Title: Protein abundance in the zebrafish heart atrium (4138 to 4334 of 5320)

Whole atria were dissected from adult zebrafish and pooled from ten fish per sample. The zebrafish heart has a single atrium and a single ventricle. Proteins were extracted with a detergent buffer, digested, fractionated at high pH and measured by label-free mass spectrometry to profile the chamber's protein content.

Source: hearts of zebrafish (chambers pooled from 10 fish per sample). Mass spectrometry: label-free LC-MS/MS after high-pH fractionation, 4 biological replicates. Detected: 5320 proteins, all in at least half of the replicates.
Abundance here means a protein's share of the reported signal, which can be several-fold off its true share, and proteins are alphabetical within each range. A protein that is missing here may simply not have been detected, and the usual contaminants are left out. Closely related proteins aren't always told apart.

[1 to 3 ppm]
- aaas, achalasia, adrenocortical insufficiency, alacrimia
- adkb, adenosine kinase b
- akap9, A kinase (PRKA) anchor protein (yotiao) 9
- akt1s1, AKT1 substrate 1 (proline-rich)
- alox5b.2, arachidonate 5-lipoxygenase b, tandem duplicate 2
- ankrd13a, ankyrin repeat domain 13A
- ap1s2, adaptor-related protein complex 1, sigma 2 subunit
- apoda.1, apolipoprotein D
- arfgef2, ADP-ribosylation factor guanine nucleotide-exchange factor 2 (brefeldin A-inhibited)
- arih2, ariadne homolog 2 (Drosophila)
- armc8, armadillo repeat containing 8
- arpp19b, cAMP-regulated phosphoprotein 19b
- atp6v1c1b, V-type proton ATPase subunit C 1-B
- bnip1a, BCL2/adenovirus E1B interacting protein 1a
- CABZ01112317.1, plexin D1
- camkk1a, calcium/calmodulin-dependent protein kinase kinase 1, alpha
- capn7, calpain 7
- casp8, caspase 8, apoptosis-related cysteine peptidase
- cbln14, cerebellin 14
- cdc42ep1a, CDC42 effector protein (Rho GTPase binding) 1
- cnpy1, Protein canopy-1
- cog4, Conserved oligomeric Golgi complex subunit 4
- commd2, COMM domain containing 2
- commd3, COMM domain containing 3
- commd5, COMM domain containing 5
- coq4, coenzyme Q4 homolog (S. cerevisiae)
- CORIN, corin, serine peptidase
- cox16, COX16 cytochrome c oxidase assembly homolog (S. cerevisiae)
- cox4i2, cytochrome c oxidase subunit IV isoform 2
- cpt1aa, carnitine palmitoyltransferase 1A (liver)
- cryzl1, crystallin, zeta (quinone reductase)-like 1
- ctnnb2, catenin, beta 2
- cyp1a, cytochrome P450, family 1, subfamily A
- daam1b, dishevelled associated activator of morphogenesis 1b
- ddrgk1, DDRGK domain containing 1
- decr2, Peroxisomal 2,4-dienoyl-CoA reductase [(3E)-enoyl-CoA-producing]
- dek, DEK oncogene
- dnase2, deoxyribonuclease II, lysosomal
- dnlz, DNL-type zinc finger
- dpysl4, dihydropyrimidinase-like 4
- dtnbb, dystrobrevin, beta b
- dtymk, Thymidylate kinase
- eftud1, elongation factor Tu GTP binding domain containing 1
- elmod2, ELMO/CED-12 domain containing 2
- eno2, enolase 2
- ENSDARG00000004532, cordon-bleu homolog (mouse)
- ENSDARG00000014500
- ENSDARG00000053207, myosin, heavy chain 13, skeletal muscle
- ENSDARG00000073898, cytoskeleton associated protein 5
- ENSDARG00000079540, calcium channel, voltage-dependent, alpha 2/delta subunit 2
- ENSDARG00000086688
- ENSDARG00000087298, actin binding LIM protein family, member 3
- ENSDARG00000091302, Uncharacterized protein
- erbb2ip, erbb2 interacting protein
- evplb, envoplakin b
- fam107b, family with sequence similarity 107, member B
- fam96b, family with sequence similarity 96, member B
- fbln1, fibulin 1
- fgfr1op2, FGFR1 oncogene partner 2 homolog
- fhl1b, four and a half LIM domains 1b
- fntb, farnesyltransferase, CAAX box, beta
- gatad2ab, GATA zinc finger domain containing 2Ab
- gatsl2, GATS protein-like 2
- gba2, glucosidase, beta (bile acid) 2
- gbf1, golgi brefeldin A resistant guanine nucleotide exchange factor 1
- gfod2, glucose-fructose oxidoreductase domain containing 2
- gga3, golgi associated, gamma adaptin ear containing, ARF binding protein 3
- gnpat, glyceronephosphate O-acyltransferase
- gtf2a2, general transcription factor IIA, 2
- gtpbp1, GTP binding protein 1
- gtpbp8, GTP-binding protein 8
- h3f3a, Histone H3.3
- im:7138535, family with sequence similarity 98, member C
- inip, SOSS complex subunit C
- insrb, insulin receptor b
- ipo9, importin 9
- itga6a, integrin, alpha 6a
- kdelc2, KDEL (Lys-Asp-Glu-Leu) containing 2
- kdm4aa, lysine (K)-specific demethylase 4A
- kif1b, kinesin family member 1B
- lman2lb, lectin, mannose-binding 2-like b
- lmbrd1, LMBR1 domain containing 1
- LOC321521, Uncharacterized protein
- LOC793137, lecithin-cholesterol acyltransferase
- LOC795256, si:dkey-78a14.5
- lrrc8c, leucine rich repeat containing 8 family, member C
- lsm12b, LSM12 homolog b (S. cerevisiae)
- maea, E3 ubiquitin-protein transferase MAEA
- map4k3a, mitogen-activated protein kinase kinase kinase kinase 3
- mcm5, MCM5 minichromosome maintenance deficient 5 (S. cerevisiae)
- mcrip1, Mapk-regulated corepressor-interacting protein 1
- mief1, mitochondrial elongation factor 1
- MPRIP
- MRPL55, mitochondrial ribosomal protein L55
- mrps16, mitochondrial ribosomal protein S16
- mtmr9, myotubularin related protein 9
- myofl, Uncharacterized protein
- NAGK, N-acetylglucosamine kinase
- ncbp2, Nuclear cap-binding protein subunit 2
- nit1, nitrilase 1
- nrap, nebulin-related anchoring protein
- nsdhl, NAD(P) dependent steroid dehydrogenase-like
- nudt14, nudix (nucleoside diphosphate linked moiety X)-type motif 14
- nup35, Nucleoporin NUP35
- nup50, nucleoporin 50
- NUP54, nucleoporin 54kDa
- osbpl2a, oxysterol binding protein-like 2a
- oxnad1, oxidoreductase NAD-binding domain containing 1
- p33monox, Putative monooxygenase p33MONOX
- papola, poly(A) polymerase alpha
- pars2, prolyl-tRNA synthetase (mitochondrial)
- pbx4, pre-B-cell leukemia transcription factor 4
- pelo, Protein pelota homolog
- pin4, Peptidyl-prolyl cis-trans isomerase NIMA-interacting 4
- plbd1, phospholipase B domain containing 1
- plcd1b, phospholipase C, delta 1b
- pnpla6, patatin-like phospholipase domain containing 6
- pom121, POM121 membrane glycoprotein (rat)
- PPIC, peptidylprolyl isomerase C (cyclophilin C)
- prcc, papillary renal cell carcinoma (translocation-associated)
- prmt3, protein arginine methyltransferase 3
- psmc1b, proteasome (prosome, macropain) 26S subunit, ATPase, 1b
- psph, phosphoserine phosphatase
- pus1, pseudouridine synthase 1
- qdprb1, quinoid dihydropteridine reductase b1
- r3hdm1, R3H domain containing 1
- rac3a, ras-related C3 botulinum toxin substrate 3a (rho family, small GTP binding protein Rac3)
- rangap1b, Ran GTPase activating protein 1b
- rbm39b, RNA binding motif protein 39b
- rcor1, REST corepressor 1
- rgs12a, regulator of G-protein signaling 12a
- rilpl2, RILP-like protein 2
- ripk1l, receptor (TNFRSF)-interacting serine-threonine kinase 1, like
- rmdn3, regulator of microtubule dynamics 3
- rnf114, ring finger protein 114
- rnf40, ring finger protein 40
- rprd2a, regulation of nuclear pre-mRNA domain containing 2a
- rsl1d1, ribosomal L1 domain containing 1
- rtca, RNA 3-terminal phosphate cyclase
- rwdd, RWD domain containing 4
- sbf1, SET binding factor 1
- sbf2, SET binding factor 2
- sec24b, SEC24 family member B
- sel1l, sel-1 suppressor of lin-12-like (C. elegans)
- septin3, Neuronal-specific septin-3
- serac1, Protein SERAC1
- serf2, small EDRK-rich factor 2
- sgca, sarcoglycan, alpha
- si:ch211-166a6.5
- si:ch211-207d6.2
- si:ch211-214c7.4
- si:ch211-214j24.9, synaptosomal-associated protein, 91kDa
- si:ch211-251f6.6
- si:ch73-173p19.1, Uncharacterized protein
- si:dkey-21e2.10
- si:dkey-30j10.5, si:dkey-30j10.5
- si:dkey-32e23.4, si:dkey-32e23.4
- sin3aa, SIN3 homolog A, transcription regulator (yeast) a
- slc25a47b, solute carrier family 25, member 47b
- slkb, STE20-like kinase b
- smpd4, sphingomyelin phosphodiesterase 4
- sntb1, syntrophin, basic 1
- soul5, heme-binding protein soul5
- srsf4, serine/arginine-rich splicing factor 4
- stat2, signal transducer and activator of transcription 2
- stk24b, serine/threonine kinase 24b (STE20 homolog, yeast)
- stk39, serine threonine kinase 39
- stx16, syntaxin 16
- tap2t, si:dkey-57h18.2
- TBC1D8B, TBC1 domain family, member 8B (with GRAM domain)
- tbce, tubulin folding cofactor E
- tdh, L-threonine dehydrogenase
- tead3b, TEA domain family member 3 b
- TIMM29, chromosome 19 open reading frame 52
- tnfrsfa, tumor necrosis factor receptor superfamily, member a
- tpk1, thiamin pyrophosphokinase 1
- trappc1, trafficking protein particle complex 1
- trappc4, trafficking protein particle complex 4
- trappc5, trafficking protein particle complex 5
- ttc1, tetratricopeptide repeat domain 1
- tut1, terminal uridylyl transferase 1, U6 snRNA-specific
- UBA6, ubiquitin-like modifier activating enzyme 6
- ube4a, ubiquitination factor E4A (UFD2 homolog, yeast)
- ubfd1, ubiquitin family domain containing 1
- uck1, uridine-cytidine kinase 1
- vps4a, vacuolar protein sorting 4a (yeast)
- wdr5, WD repeat domain 5
- wtap, Pre-mRNA-splicing regulator WTAP
- wwtr1, WW domain containing transcription regulator 1
- yes1, Tyrosine-protein kinase yes
- zgc:110366
- zgc:136439
- zgc:162941
- zgc:56721, striatin interacting protein 1
- zgc:85789, chromosome 11 open reading frame 54
- znf622, zinc finger protein 622
- zw10, ZW10 homolog, centromere/kinetochore protein (Drosophila)